Abietane-type diterpenoids in roots and leaves across 71 Salvia species

Roots and leaves were collected from mature plants of 71 sage (Salvia) species spanning most of the genus's major lineages, then extracted in aqueous methanol and profiled by liquid chromatography–mass spectrometry. The compounds tracked are abietane-type diterpenoids, a family that includes the red root pigments called tanshinones and the antioxidant carnosic acid. These compounds are built from the same carbon skeleton, and how each lineage oxidizes the skeleton at carbon 20, a step carried out by cytochrome P450 enzymes of the CYP76AK subfamily, determines which branch of the family a species makes.

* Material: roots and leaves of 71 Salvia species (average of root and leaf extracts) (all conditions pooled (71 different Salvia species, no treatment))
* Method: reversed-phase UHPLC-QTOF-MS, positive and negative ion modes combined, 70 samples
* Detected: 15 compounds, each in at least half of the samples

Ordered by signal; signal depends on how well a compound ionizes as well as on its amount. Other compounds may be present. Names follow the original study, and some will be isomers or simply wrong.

11-Hydroxysugiol; 7-Keto-royleanone; 20-Keto-7-hydroxyferruginol; 11,14-Dihydroxysugiol; 7-Hydroxyroyleanone; Cryptotanshinone; 6-Keto-11-hydroxysugiol; Miltirone; 1,2-Dihydrotanshinquinone; 11-Hydroxyferruginol; Dihydrotanshinone I; Tanshinone IIA; Methylenetanshinquinone; Przewaquinone C; Tanshinone I.

Only abietane diterpenoids are listed, and sugiol- and royleanone-type compounds such as 11-hydroxysugiol and 7-keto-royleanone lead the ranking. Tanshinones such as cryptotanshinone, tanshinone IIA and tanshinone I rank lower. Each value is an average over many species and over both organs, so a compound made abundantly by only a few lineages or only in roots can still rank high or low.